Title: Saccharomyces cerevisiae CHC1, Clathrin heavy chain

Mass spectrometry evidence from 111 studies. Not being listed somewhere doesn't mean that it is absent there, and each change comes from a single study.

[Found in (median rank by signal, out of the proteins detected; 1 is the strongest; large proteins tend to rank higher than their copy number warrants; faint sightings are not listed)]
* meiotic cells [rank 120 of 2600 (1 study)]
* cultured cells [rank 250 of 2800 (92 studies, middle half 160 to 370)]
* colonies [rank 260 of 2500 (1 study)]

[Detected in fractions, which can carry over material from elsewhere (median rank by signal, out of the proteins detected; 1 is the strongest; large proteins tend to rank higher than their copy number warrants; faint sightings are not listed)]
* cultured cells, carbonate-washed membranes [rank 58 of 2900 (1 study)]
* cultured cells, ER membranes, Rtn1 immunoisolation [rank 71 of 2300 (1 study)]
* cultured cells, crude membranes [rank 100 of 3500 (1 study)]
* cultured cells, vacuoles [rank 65 of 1200 (3 studies, 61 to 410)]
* cultured cells, ER membranes, Elo3 immunoisolation [rank 96 of 2100 (1 study)]
* cultured cells, size-exclusion fraction 6 (high molecular weight) [rank 71 of 580 (1 study)]
* cultured cells, size-exclusion fraction 5 (high molecular weight) [rank 80 of 610 (1 study)]
* cultured cells, insoluble fraction [rank 190 of 3000 (2 studies, 130 to 250)]
* cultured cells, ribosomes [rank 170 of 1900 (1 study)]
* cultured cells, chromatin [rank 280 of 4300 (2 studies, 260 to 300)]
* cultured cells, soluble fraction [rank 250 of 2200 (4 studies, 180 to 360)]
* cultured cells, pellet fraction (high molecular weight complexes) [rank 180 of 830 (1 study)]
* cultured cells, cytosol [rank 350 of 2600 (1 study)]
* cultured cells, nucleus [rank 420 of 3400 (2 studies, 260 to 580)]
* cultured cells, monosome fraction F1 [rank 270 of 1000 (1 study)]
* cultured cells, polysome fraction F2 (disomes) [rank 270 of 920 (1 study)]
* cultured cells, mitochondria [rank 660 of 3000 (1 study)]
* cultured cells, 1,000 g pellet [rank 780 of 3900 (1 study)]
* cultured cells, vacuolar membrane [rank 710 of 2600 (1 study)]
* cultured cells, 12,000 g pellet [rank 930 of 3600 (1 study)]
* cultured cells, 3,000 g pellet [rank 1000 of 3900 (1 study)]
* cultured cells, 24,000 g pellet [rank 970 of 3400 (1 study)]
* cultured cells, 6,000 g pellet [rank 1200 of 4000 (1 study)]

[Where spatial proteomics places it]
* cytosol [yeast cells]
* golgi apparatus (UniProt gives cytoplasmic vesicle membrane and membrane) [yeast cells]
* Golgi apparatus (UniProt gives cytoplasmic vesicle membrane and membrane) [yeast cells]

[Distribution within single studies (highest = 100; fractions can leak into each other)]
* fractions of cultured cells: whole 100, carbonate-washed membranes 80, ER membranes, Rtn1 immunoisolation 79, crude membranes 56
* fractions of cultured cells: 50 kDa filter retentate 100, 100 kDa filter retentate 79, 30 kDa filter retentate 9
* fractions of cultured cells: cytosol 100, 1,000 g pellet 46, 3,000 g pellet 37, 12,000 g pellet 27, down to 78,000 g pellet 8

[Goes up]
* 37 °C for 30 min then recovery at 25 °C vs 25 °C — soluble fraction of Saccharomyces cerevisiae cultures — 2× (n=3)
* 0.45 mM H2O2 (15 min) vs untreated, monosome fraction — sucrose gradient fractions of formaldehyde-crosslinked cytoplasmic extracts from Saccharomyces cerevisiae BY4741 cells — 2× (n=4)

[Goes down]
* 10 mM 3-AT (15 min) vs untreated, monosome fraction — sucrose gradient fractions of formaldehyde-crosslinked cytoplasmic extracts from Saccharomyces cerevisiae BY4741 cells — 1.7× (n=4)
* spe1 deletion vs wild type, both under 6 h nitrogen starvation — Saccharomyces cerevisiae BY4741 yeast cells — 1.5× (n=4)

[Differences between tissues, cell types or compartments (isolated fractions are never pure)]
* Elo3-isolated ER membranes vs whole cell lysate — Saccharomyces cerevisiae cells expressing Elo3 bait grown in SCD complete medium — 1.4× higher (n=3)
* Rtn1-isolated ER membranes vs whole cell lysate — Saccharomyces cerevisiae cells expressing Rtn1 bait grown in SCD complete medium — 1.5× higher (n=3)

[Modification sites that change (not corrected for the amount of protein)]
* T1651 phosphorylation (P22137): 8 days of starvation vs exponential growth, both untreated — Saccharomyces cerevisiae cells grown in SD medium — quantified only in day 8 untreated (n=3)
* T1651 phosphorylation (P22137): starvation vs exponential growth — Saccharomyces cerevisiae BY4741 cells — 28× higher (n=2)